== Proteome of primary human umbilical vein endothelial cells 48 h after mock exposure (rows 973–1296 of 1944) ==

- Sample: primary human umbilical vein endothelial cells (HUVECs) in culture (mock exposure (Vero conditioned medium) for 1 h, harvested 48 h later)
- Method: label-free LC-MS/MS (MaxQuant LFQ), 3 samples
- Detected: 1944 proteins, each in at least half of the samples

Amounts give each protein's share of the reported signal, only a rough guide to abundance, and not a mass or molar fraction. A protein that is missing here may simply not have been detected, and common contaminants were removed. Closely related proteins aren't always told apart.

rank,gene,accession,protein_name,share (ppm),detected_in
973,RAP1GDS1,P52306,Rap1 GTPase-GDP dissociation stimulator 1,91,3/3
974,TUBB2B/TUBB2A,Q9BVA1,Tubulin beta-2B chain,91,3/3
975,PPIH,O43447,Peptidyl-prolyl cis-trans isomerase H,90,3/3
976,MESD,Q14696,LRP chaperone MESD,90,3/3
977,RRS1,Q15050,Ribosome biogenesis regulatory protein homolog,90,3/3
978,FAM107B,Q9H098,Protein FAM107B,90,3/3
979,ATP6V1B2,P21281,"V-type proton ATPase subunit B, brain isoform",90,3/3
980,ADH5,P11766,Alcohol dehydrogenase class-3,90,3/3
981,SRSF4,Q08170,Serine/arginine-rich splicing factor 4,90,3/3
982,DEK,P35659,Protein DEK,90,3/3
983,TXNDC12,O95881,Thioredoxin domain-containing protein 12,89,3/3
984,ARHGAP17,Q68EM7,Rho GTPase-activating protein 17,89,3/3
985,ATP5PD,O75947,"ATP synthase peripheral stalk subunit d, mitochondrial",89,3/3
986,LAMP1,P11279,Lysosome-associated membrane glycoprotein 1,89,3/3
987,TFAM,Q00059,"Transcription factor A, mitochondrial",88,3/3
988,MIX23,Q4VC31,Protein MIX23,88,3/3
989,TCERG1,O14776,Transcription elongation regulator 1,88,3/3
990,WWTR1,Q9GZV5,WW domain-containing transcription regulator protein 1,88,3/3
991,TTLL12,Q14166,Tubulin--tyrosine ligase-like protein 12,87,3/3
992,RCN2,Q14257,Reticulocalbin-2,87,3/3
993,ILF2,Q12905,Interleukin enhancer-binding factor 2,87,3/3
994,GIMAP4,Q9NUV9,GTPase IMAP family member 4,87,3/3
995,GSR,P00390,"Glutathione reductase, mitochondrial",87,3/3
996,PPP1CA,P62136,Serine/threonine-protein phosphatase PP1-alpha catalytic subunit,87,3/3
997,ATP2B4,P23634,Plasma membrane calcium-transporting ATPase 4,87,3/3
998,HMOX2,P30519,Heme oxygenase 2,87,3/3
999,NOP2,P46087,28S rRNA (cytosine(4447)-C(5))-methyltransferase,87,3/3
1000,GCLM,P48507,Glutamate--cysteine ligase regulatory subunit,86,3/3
1001,PTPN1,P18031,Tyrosine-protein phosphatase non-receptor type 1,86,3/3
1002,HPRT1,P00492,Hypoxanthine-guanine phosphoribosyltransferase,86,3/3
1003,SRSF6,Q13247,Serine/arginine-rich splicing factor 6,86,3/3
1004,FAM114A1,Q8IWE2,Protein NOXP20,86,3/3
1005,LETM1,O95202,Mitochondrial proton/calcium exchanger protein,86,3/3
1006,DDX39A,O00148,ATP-dependent RNA helicase DDX39A,86,3/3
1007,SP100,P23497,Nuclear autoantigen Sp-100,86,3/3
1008,FLII,Q13045,Protein flightless-1 homolog,86,3/3
1009,VPS29,Q9UBQ0,Vacuolar protein sorting-associated protein 29,86,3/3
1010,PRKAR2A,P13861,cAMP-dependent protein kinase type II-alpha regulatory subunit,85,3/3
1011,AP3D1,O14617,AP-3 complex subunit delta-1,85,3/3
1012,CSNK2B,P67870,Casein kinase II subunit beta,85,3/3
1013,DDT/DDTL,P30046,D-dopachrome decarboxylase,85,3/3
1014,COPS3,Q9UNS2,COP9 signalosome complex subunit 3,85,3/3
1015,PLOD3,O60568,Multifunctional procollagen lysine hydroxylase and glycosyltransferase LH3,84,3/3
1016,FERMT2,Q96AC1,Fermitin family homolog 2,84,3/3
1017,COLGALT1,Q8NBJ5,Procollagen galactosyltransferase 1,84,3/3
1018,STAU1,O95793,Double-stranded RNA-binding protein Staufen homolog 1,84,3/3
1019,TIMM44,O43615,Mitochondrial import inner membrane translocase subunit TIM44,83,3/3
1020,CSNK2A2,P19784,Casein kinase II subunit alpha',83,3/3
1021,PEPD,P12955,Xaa-Pro dipeptidase,83,3/3
1022,PAPSS1,O43252,Bifunctional 3'-phosphoadenosine 5'-phosphosulfate synthase 1,83,3/3
1023,OAT,P04181,"Ornithine aminotransferase, mitochondrial",83,3/3
1024,CCDC50,Q8IVM0,Coiled-coil domain-containing protein 50,83,3/3
1025,RAB8A,P61006,Ras-related protein Rab-8A,82,3/3
1026,ATXN2L,Q8WWM7,Ataxin-2-like protein,82,3/3
1027,MRPL12,P52815,Large ribosomal subunit protein bL12m,82,3/3
1028,CTBP1,Q13363,C-terminal-binding protein 1,82,3/3
1029,USP14,P54578,Ubiquitin carboxyl-terminal hydrolase 14,82,3/3
1030,TIMM13,Q9Y5L4,Mitochondrial import inner membrane translocase subunit Tim13,82,3/3
1031,SDCBP,O00560,Syntenin-1,81,3/3
1032,DNAJC3,Q13217,DnaJ homolog subfamily C member 3,81,3/3
1033,NPTN,Q9Y639,Neuroplastin,81,3/3
1034,RRAS,P10301,Ras-related protein R-Ras,81,3/3
1035,ATP6V1G1/ATP6V1G2,O75348,V-type proton ATPase subunit G 1,81,2/3
1036,GAA,P10253,Lysosomal alpha-glucosidase,81,3/3
1037,CIAPIN1,Q6FI81,Anamorsin,81,3/3
1038,OGDH,Q02218,2-oxoglutarate dehydrogenase complex component E1,80,3/3
1039,TST,Q16762,Thiosulfate sulfurtransferase,80,3/3
1040,PDLIM4,P50479,PDZ and LIM domain protein 4,80,3/3
1041,VPS4A,Q9UN37,Vacuolar protein sorting-associated protein 4A,80,3/3
1042,SCARB2,Q14108,Lysosome membrane protein 2,80,3/3
1043,NOMO3/NOMO1/NOMO2,P69849,BOS complex subunit NOMO3,79,3/3
1044,EIF3L,Q9Y262,Eukaryotic translation initiation factor 3 subunit L,79,3/3
1045,AK2,P54819,"Adenylate kinase 2, mitochondrial",79,3/3
1046,ADSL,P30566,Adenylosuccinate lyase,79,3/3
1047,TINAGL1,Q9GZM7,Tubulointerstitial nephritis antigen-like,79,3/3
1048,LYPLA2,O95372,Acyl-protein thioesterase 2,79,3/3
1049,DDX42,Q86XP3,ATP-dependent RNA helicase DDX42,78,3/3
1050,FARSB,Q9NSD9,Phenylalanine--tRNA ligase beta subunit,78,3/3
1051,YLPM1,P49750,YLP motif-containing protein 1,78,3/3
1052,MYH14,Q7Z406,Myosin-14,78,3/3
1053,UTRN,P46939,Utrophin,78,3/3
1054,FHL1,Q13642,Four and a half LIM domains protein 1,77,3/3
1055,ABRACL,Q9P1F3,Costars family protein ABRACL,77,3/3
1056,ARL6IP5,O75915,PRA1 family protein 3,77,3/3
1057,ACOT7,O00154,Cytosolic acyl coenzyme A thioester hydrolase,77,3/3
1058,UBQLN1,Q9UMX0,Ubiquilin-1,77,3/3
1059,PSME2,Q9UL46,Proteasome activator complex subunit 2,76,3/3
1060,PLAA,Q9Y263,Phospholipase A-2-activating protein,76,3/3
1061,RECQL,P46063,ATP-dependent DNA helicase Q1,76,3/3
1062,PSMA2,P25787,Proteasome subunit alpha type-2,76,3/3
1063,SPART,Q8N0X7,Spartin,76,3/3
1064,RO60,P10155,RNA-binding protein RO60,76,3/3
1065,PSMD9,O00233,26S proteasome non-ATPase regulatory subunit 9,75,3/3
1066,CTPS1,P17812,CTP synthase 1,75,3/3
1067,PITPNB,P48739,Phosphatidylinositol transfer protein beta isoform,75,3/3
1068,PSIP1,O75475,PC4 and SFRS1-interacting protein,75,3/3
1069,SDF4,Q9BRK5,45 kDa calcium-binding protein,75,3/3
1070,CKAP5,Q14008,Cytoskeleton-associated protein 5,75,3/3
1071,ARRB1,P49407,Beta-arrestin-1,74,3/3
1072,FLOT2,Q14254,Flotillin-2,74,3/3
1073,UTP18,Q9Y5J1,U3 small nucleolar RNA-associated protein 18 homolog,74,3/3
1074,TIMM9,Q9Y5J7,Mitochondrial import inner membrane translocase subunit Tim9,74,3/3
1075,GNG12,Q9UBI6,Guanine nucleotide-binding protein G(I)/G(S)/G(O) subunit gamma-12,74,3/3
1076,ADRM1,Q16186,Proteasomal ubiquitin receptor ADRM1,74,3/3
1077,CPNE1,Q99829,Copine-1,74,3/3
1078,OCIAD2,Q56VL3,OCIA domain-containing protein 2,73,3/3
1079,PFN2,P35080,Profilin-2,73,3/3
1080,GDI1,P31150,Rab GDP dissociation inhibitor alpha,73,3/3
1081,ECI2,O75521,Enoyl-CoA delta isomerase 2,72,3/3
1082,ATAD3A,Q9NVI7,ATPase family AAA domain-containing protein 3A,72,3/3
1083,NAGK,Q9UJ70,N-acetyl-D-glucosamine kinase,72,3/3
1084,TES,Q9UGI8,Testin,72,3/3
1085,SON,P18583,Protein SON,72,3/3
1086,AP2A1,O95782,AP-2 complex subunit alpha-1,71,3/3
1087,ICAM2,P13598,Intercellular adhesion molecule 2,71,3/3
1088,AK1,P00568,Adenylate kinase isoenzyme 1,71,3/3
1089,DYNLT1,P63172,Dynein light chain Tctex-type 1,71,3/3
1090,SNRPA1,P09661,U2 small nuclear ribonucleoprotein A',71,3/3
1091,GOLGA2,Q08379,Golgin subfamily A member 2,71,3/3
1092,DPP3,Q9NY33,Dipeptidyl peptidase 3,71,3/3
1093,SPTLC1,O15269,Serine palmitoyltransferase 1,71,3/3
1094,MAGOHB,Q96A72,Protein mago nashi homolog 2,71,3/3
1095,P3H1,Q32P28,Prolyl 3-hydroxylase 1,70,3/3
1096,PHPT1,Q9NRX4,14 kDa phosphohistidine phosphatase,70,3/3
1097,OXCT1,P55809,"Succinyl-CoA:3-ketoacid coenzyme A transferase 1, mitochondrial",70,3/3
1098,PRPF4,O43172,U4/U6 small nuclear ribonucleoprotein Prp4,70,3/3
1099,TWF1,Q12792,Twinfilin-1,70,3/3
1100,TFPI2,P48307,Tissue factor pathway inhibitor 2,70,3/3
1101,ITGAV,P06756,Integrin alpha-V,70,3/3
1102,ZRANB2,O95218,Zinc finger Ran-binding domain-containing protein 2,69,3/3
1103,IGF2BP2,Q9Y6M1,Insulin-like growth factor 2 mRNA-binding protein 2,69,3/3
1104,SYNPO,Q8N3V7,Synaptopodin,69,3/3
1105,IGFBP7,Q16270,Insulin-like growth factor-binding protein 7,69,3/3
1106,RALB,P11234,Ras-related protein Ral-B,69,3/3
1107,XRN2,Q9H0D6,5'-3' exoribonuclease 2,69,3/3
1108,AP2B1,P63010,AP-2 complex subunit beta,69,3/3
1109,PRMT5,O14744,Protein arginine N-methyltransferase 5,69,3/3
1110,TXNDC17,Q9BRA2,Thioredoxin domain-containing protein 17,69,2/3
1111,SH3GLB2,Q9NR46,Endophilin-B2,68,3/3
1112,CCAR2,Q8N163,Cell cycle and apoptosis regulator protein 2,68,3/3
1113,LSM8,O95777,U6 snRNA-associated Sm-like protein LSm8,68,3/3
1114,COPS2,P61201,COP9 signalosome complex subunit 2,68,3/3
1115,AAMDC,Q9H7C9,Mth938 domain-containing protein,68,3/3
1116,BCAT2,O15382,"Branched-chain-amino-acid aminotransferase, mitochondrial",68,3/3
1117,ABCF2,Q9UG63,ATP-binding cassette sub-family F member 2,68,3/3
1118,SUN2,Q9UH99,SUN domain-containing protein 2,68,3/3
1119,TUBA4A,P68366,Tubulin alpha-4A chain,68,3/3
1120,CBR1,P16152,Carbonyl reductase [NADPH] 1,67,3/3
1121,SRPRA,P08240,Signal recognition particle receptor subunit alpha,67,3/3
1122,EIF3F,O00303,Eukaryotic translation initiation factor 3 subunit F,67,3/3
1123,GALK1,P51570,Galactokinase,67,3/3
1124,PGAM5,Q96HS1,"Serine/threonine-protein phosphatase PGAM5, mitochondrial",67,3/3
1125,GDF15,Q99988,Growth/differentiation factor 15,66,3/3
1126,ACTL6A,O96019,Actin-like protein 6A,66,3/3
1127,AAK1,Q2M2I8,AP2-associated protein kinase 1,66,3/3
1128,COX5B,P10606,"Cytochrome c oxidase subunit 5B, mitochondrial",66,3/3
1129,SART1,O43290,U4/U6.U5 tri-snRNP-associated protein 1,66,3/3
1130,SNX9,Q9Y5X1,Sorting nexin-9,66,3/3
1131,PSAT1,Q9Y617,Phosphoserine aminotransferase,65,3/3
1132,ATP5ME,P56385,"ATP synthase F(0) complex subunit e, mitochondrial",65,2/3
1133,DHX15,O43143,ATP-dependent RNA helicase DHX15,65,3/3
1134,CPNE3,O75131,Copine-3,65,3/3
1135,SNRPC,P09234,U1 small nuclear ribonucleoprotein C,65,3/3
1136,DBI,P07108,Acyl-CoA-binding protein,65,3/3
1137,CARS1,P49589,"Cysteine--tRNA ligase, cytoplasmic",65,3/3
1138,RPS23,P62266,Small ribosomal subunit protein uS12,65,3/3
1139,CSTB,P04080,Cystatin-B,65,3/3
1140,NOLC1,Q14978,Nucleolar and coiled-body phosphoprotein 1,65,3/3
1141,ACBD3,Q9H3P7,Golgi resident protein GCP60,64,3/3
1142,PICALM,Q13492,Phosphatidylinositol-binding clathrin assembly protein,64,3/3
1143,MAGED2,Q9UNF1,Melanoma-associated antigen D2,64,3/3
1144,PPP1R7,Q15435,Protein phosphatase 1 regulatory subunit 7,64,3/3
1145,PGLS,O95336,6-phosphogluconolactonase,64,3/3
1146,ERLIN1,O75477,Erlin-1,64,2/3
1147,EBNA1BP2,Q99848,Probable rRNA-processing protein EBP2,64,3/3
1148,ITGA2,P17301,Integrin alpha-2,63,3/3
1149,HMOX1,P09601,Heme oxygenase 1,63,3/3
1150,NAXE,Q8NCW5,NAD(P)H-hydrate epimerase,63,3/3
1151,TRIR,Q9BQ61,Telomerase RNA component interacting RNase,63,3/3
1152,PPFIBP1,Q86W92,Liprin-beta-1,63,3/3
1153,CD81,P60033,CD81 antigen,63,3/3
1154,NNT,Q13423,"NAD(P) transhydrogenase, mitochondrial",63,3/3
1155,FLOT1,O75955,Flotillin-1,63,3/3
1156,FKBP10,Q96AY3,Peptidyl-prolyl cis-trans isomerase FKBP10,63,3/3
1157,U2SURP,O15042,U2 snRNP-associated SURP motif-containing protein,63,3/3
1158,SORD,Q00796,Sorbitol dehydrogenase,63,3/3
1159,IPO9,Q96P70,Importin-9,63,3/3
1160,CUL4B,Q13620,Cullin-4B,63,3/3
1161,PRSS23,O95084,Serine protease 23,63,3/3
1162,LYPLA1,O75608,Acyl-protein thioesterase 1,63,3/3
1163,SMC3,Q9UQE7,Structural maintenance of chromosomes protein 3,62,3/3
1164,RBM28,Q9NW13,RNA-binding protein 28,62,3/3
1165,SUMO3,P55854,Small ubiquitin-related modifier 3,62,3/3
1166,TMEM109,Q9BVC6,Voltage-gated monoatomic cation channel TMEM109,61,2/3
1167,DCTPP1,Q9H773,dCTP pyrophosphatase 1,61,3/3
1168,VPS26A,O75436,Vacuolar protein sorting-associated protein 26A,61,3/3
1169,PGM3,O95394,Phosphoacetylglucosamine mutase,61,3/3
1170,ACO1,P21399,Cytoplasmic aconitate hydratase,61,3/3
1171,ITPR3,Q14573,"Inositol 1,4,5-trisphosphate-gated calcium channel ITPR3",61,3/3
1172,PPID,Q08752,Peptidyl-prolyl cis-trans isomerase D,61,3/3
1173,SLC3A2,P08195,Amino acid transporter heavy chain SLC3A2,61,3/3
1174,STAT3,P40763,Signal transducer and activator of transcription 3,61,3/3
1175,RAB10,P61026,Ras-related protein Rab-10,61,2/3
1176,GIMAP8,Q8ND71,GTPase IMAP family member 8,60,3/3
1177,RELA,Q04206,Transcription factor p65,60,3/3
1178,SSR1,P43307,Translocon-associated protein subunit alpha,60,3/3
1179,RAI14,Q9P0K7,Ankycorbin,60,3/3
1180,CAMK2D,Q13557,Calcium/calmodulin-dependent protein kinase type II subunit delta,60,3/3
1181,HCFC1,P51610,Host cell factor 1,60,3/3
1182,TCOF1,Q13428,Treacle protein,60,3/3
1183,OCIAD1,Q9NX40,OCIA domain-containing protein 1,60,3/3
1184,EFHD2,Q96C19,EF-hand domain-containing protein D2,59,3/3
1185,CD109,Q6YHK3,CD109 antigen,59,3/3
1186,PPP3CA,Q08209,Protein phosphatase 3 catalytic subunit alpha,59,2/3
1187,PSMB3,P49720,Proteasome subunit beta type-3,59,3/3
1188,PDCD4,Q53EL6,Programmed cell death protein 4,59,3/3
1189,ARFGAP1,Q8N6T3,ADP-ribosylation factor GTPase-activating protein 1,59,3/3
1190,GOLGA3,Q08378,Golgin subfamily A member 3,59,3/3
1191,ERO1A,Q96HE7,ERO1-like protein alpha,59,3/3
1192,TSG101,Q99816,Tumor susceptibility gene 101 protein,59,3/3
1193,PPT1,P50897,Palmitoyl-protein thioesterase 1,58,3/3
1194,CFL2,Q9Y281,Cofilin-2,58,3/3
1195,DNAJA2,O60884,DnaJ homolog subfamily A member 2,58,3/3
1196,UBE2I,P63279,SUMO-conjugating enzyme UBC9,58,3/3
1197,MTCH2,Q9Y6C9,Mitochondrial carrier homolog 2,58,3/3
1198,PVR,P15151,Poliovirus receptor,58,3/3
1199,SLTM,Q9NWH9,SAFB-like transcription modulator,58,3/3
1200,LSM5,Q9Y4Y9,U6 snRNA-associated Sm-like protein LSm5,58,3/3
1201,LMAN2,Q12907,Vesicular integral-membrane protein VIP36,58,3/3
1202,TRA2B,P62995,Transformer-2 protein homolog beta,58,3/3
1203,MTA2,O94776,Metastasis-associated protein MTA2,58,3/3
1204,MAPK3,P27361,Mitogen-activated protein kinase 3,58,3/3
1205,ALDH7A1,P49419,Alpha-aminoadipic semialdehyde dehydrogenase,58,3/3
1206,LPCAT2,Q7L5N7,Lysophosphatidylcholine acyltransferase 2,58,3/3
1207,AGRN,O00468,Agrin,58,2/3
1208,SLC25A3,Q00325,Solute carrier family 25 member 3,58,3/3
1209,SNRPB2,P08579,U2 small nuclear ribonucleoprotein B'',58,3/3
1210,SRM,P19623,Spermidine synthase,58,3/3
1211,F11R,Q9Y624,Junctional adhesion molecule A,58,3/3
1212,H1-3,P16402,Histone H1.3,58,3/3
1213,THOP1,P52888,Thimet oligopeptidase,57,3/3
1214,SUMO1,P63165,Small ubiquitin-related modifier 1,57,3/3
1215,TOMM70,O94826,Mitochondrial import receptor subunit TOM70,57,3/3
1216,RBM4/RBM4B,Q9BWF3,RNA-binding protein 4,57,3/3
1217,ASPH,Q12797,Aspartyl/asparaginyl beta-hydroxylase,57,3/3
1218,BRIX1,Q8TDN6,Ribosome biogenesis protein BRX1 homolog,57,3/3
1219,PAWR,Q96IZ0,PRKC apoptosis WT1 regulator protein,57,3/3
1220,H2AZ2/H2AZ1,Q71UI9,Histone H2A.V,57,3/3
1221,PYCR1,P32322,"Pyrroline-5-carboxylate reductase 1, mitochondrial",57,3/3
1222,TAX1BP3,O14907,Tax1-binding protein 3,57,3/3
1223,ZNF185,O15231,Zinc finger protein 185,57,3/3
1224,ZC3H15,Q8WU90,Zinc finger CCCH domain-containing protein 15,57,3/3
1225,ROCK1,Q13464,Rho-associated protein kinase 1,56,3/3
1226,DNAJC9,Q8WXX5,DnaJ homolog subfamily C member 9,56,3/3
1227,CTSC,P53634,Dipeptidyl peptidase 1,56,3/3
1228,COX6B1,P14854,Cytochrome c oxidase subunit 6B1,56,3/3
1229,CAVIN3,Q969G5,Caveolae-associated protein 3,56,3/3
1230,EIF4EBP1,Q13541,Eukaryotic translation initiation factor 4E-binding protein 1,56,3/3
1231,GATD3,P0DPI2,"Glutamine amidotransferase-like class 1 domain-containing protein 3, mitochondrial",55,3/3
1232,MAP1LC3B2/MAP1LC3B,A6NCE7,Microtubule-associated protein 1 light chain 3 beta 2,55,3/3
1233,SRPRB,Q9Y5M8,Signal recognition particle receptor subunit beta,55,3/3
1234,OSBP,P22059,Oxysterol-binding protein 1,55,3/3
1235,YES1,P07947,Tyrosine-protein kinase Yes,55,3/3
1236,PIN1,Q13526,Peptidyl-prolyl cis-trans isomerase NIMA-interacting 1,55,3/3
1237,IST1,P53990,IST1 homolog,55,3/3
1238,SAE1,Q9UBE0,SUMO-activating enzyme subunit 1,55,3/3
1239,CHCHD3,Q9NX63,MICOS complex subunit MIC19,55,3/3
1240,TAGLN,Q01995,Transgelin,55,3/3
1241,QKI,Q96PU8,KH domain-containing RNA-binding protein QKI,55,3/3
1242,CAPG,P40121,Macrophage-capping protein,55,3/3
1243,GTF2F1,P35269,General transcription factor IIF subunit 1,55,2/3
1244,VTA1,Q9NP79,Vacuolar protein sorting-associated protein VTA1 homolog,55,3/3
1245,SSBP1,Q04837,"Single-stranded DNA-binding protein, mitochondrial",55,2/3
1246,SLC25A11,Q02978,Mitochondrial 2-oxoglutarate/malate carrier protein,55,2/3
1247,SMC1A,Q14683,Structural maintenance of chromosomes protein 1A,54,3/3
1248,SH3BGRL,O75368,Adapter SH3BGRL,54,3/3
1249,ARPC1A,Q92747,Actin-related protein 2/3 complex subunit 1A,54,3/3
1250,STK24,Q9Y6E0,Serine/threonine-protein kinase 24,54,3/3
1251,SF3B5,Q9BWJ5,Splicing factor 3B subunit 5,54,3/3
1252,METAP1,P53582,Methionine aminopeptidase 1,54,3/3
1253,SEPTIN9,Q9UHD8,Septin-9,54,3/3
1254,GET3,O43681,ATPase GET3,54,3/3
1255,LRRFIP2,Q9Y608,Leucine-rich repeat flightless-interacting protein 2,54,3/3
1256,SNX1,Q13596,Sorting nexin-1,54,3/3
1257,SBDS,Q9Y3A5,Ribosome maturation protein SBDS,54,3/3
1258,PAM16,Q9Y3D7,Mitochondrial import inner membrane translocase subunit TIM16,54,3/3
1259,CAT,P04040,Catalase,54,3/3
1260,PML,P29590,Protein PML,54,3/3
1261,PNN,Q9H307,Pinin,53,3/3
1262,TRIP6,Q15654,Thyroid receptor-interacting protein 6,53,3/3
1263,PGRMC1,O00264,Membrane-associated progesterone receptor component 1,53,3/3
1264,RAB13,P51153,Ras-related protein Rab-13,53,3/3
1265,PBDC1,Q9BVG4,Protein PBDC1,53,3/3
1266,USP10,Q14694,Ubiquitin carboxyl-terminal hydrolase 10,53,3/3
1267,JUP,P14923,Junction plakoglobin,53,3/3
1268,TIPRL,O75663,TIP41-like protein,53,3/3
1269,PDXK,O00764,Pyridoxal kinase,53,3/3
1270,CPPED1,Q9BRF8,Serine/threonine-protein phosphatase CPPED1,53,2/3
1271,GNPNAT1,Q96EK6,Glucosamine 6-phosphate N-acetyltransferase,53,3/3
1272,MYBBP1A,Q9BQG0,Myb-binding protein 1A,53,3/3
1273,CCDC124,Q96CT7,Coiled-coil domain-containing protein 124,53,3/3
1274,SFXN3,Q9BWM7,Sideroflexin-3,52,3/3
1275,SH3GLB1,Q9Y371,Endophilin-B1,52,3/3
1276,PDIA5,Q14554,Protein disulfide-isomerase A5,52,3/3
1277,EIF3K,Q9UBQ5,Eukaryotic translation initiation factor 3 subunit K,52,3/3
1278,SEC23IP,Q9Y6Y8,SEC23-interacting protein,52,3/3
1279,MCM3,P25205,DNA replication licensing factor MCM3,52,3/3
1280,CDC5L,Q99459,Cell division cycle 5-like protein,52,3/3
1281,RANBP3,Q9H6Z4,Ran-binding protein 3,52,3/3
1282,CBX5,P45973,Chromobox protein homolog 5,52,3/3
1283,LUC7L3,O95232,Luc7-like protein 3,52,3/3
1284,LBR,Q14739,Delta(14)-sterol reductase LBR,52,3/3
1285,HIP1R,O75146,Huntingtin-interacting protein 1-related protein,52,3/3
1286,PALM,O75781,Paralemmin-1,52,2/3
1287,ILK,Q13418,Scaffold protein ILK,51,3/3
1288,SERF2,P84101,Small EDRK-rich factor 2,51,2/3
1289,MRPL38,Q96DV4,Large ribosomal subunit protein mL38,51,3/3
1290,SEC24C,P53992,Protein transport protein Sec24C,51,3/3
1291,SMAP,O00193,Small acidic protein,51,3/3
1292,UFM1,P61960,Ubiquitin-fold modifier 1,51,3/3
1293,ACAA2,P42765,"3-ketoacyl-CoA thiolase, mitochondrial",51,3/3
1294,ARF5,P84085,ADP-ribosylation factor 5,51,3/3
1295,ATP5PO,P48047,"ATP synthase peripheral stalk subunit OSCP, mitochondrial",51,3/3
1296,TBC1D5,Q92609,TBC1 domain family member 5,50,3/3